## Daphnia magna APZ42_017956, Peptidylprolyl isomerase

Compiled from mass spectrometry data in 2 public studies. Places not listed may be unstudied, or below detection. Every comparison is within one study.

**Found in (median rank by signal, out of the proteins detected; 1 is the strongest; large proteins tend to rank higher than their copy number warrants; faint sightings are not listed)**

- whole organism	#200 of 2300 (1 study)
- gut	#990 of 5000 (1 study)
- whole body	#1000 of 4400 (1 study)